## SF3A2 (Splicing factor 3A subunit 2), Bos taurus [A5PJN8]

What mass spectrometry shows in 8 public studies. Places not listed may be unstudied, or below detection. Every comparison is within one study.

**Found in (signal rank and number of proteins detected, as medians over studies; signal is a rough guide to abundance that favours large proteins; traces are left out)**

myoblasts [#800 of 4800 (1 study)]
blastocyst [#1100 of 2300 (1 study)]
granulosa cells [#2000 of 4100 (1 study)]
anterior pituitary [#1900 of 3800 (1 study)]
MDBK cells (Bos taurus with Caprine alphaherpesvirus 1) [#2000 of 3100 (1 study)]
rumen epithelium [#2000 of 3000 (1 study)]
MDBK cells [#2100 of 3100 (1 study)]
kidney [#3000 of 5200 (1 study)]

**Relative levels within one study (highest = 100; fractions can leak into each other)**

endometrium decellularized extracellular matrix 100, oviduct decellularized extracellular matrix 67, ovarian medulla decellularized extracellular matrix 45

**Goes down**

primary bovine myoblast lines derived from skeletal muscle and expanded in culture | conventional differentiation medium vs undifferentiated myoblasts in myoblast medium | 1.5× (n=2)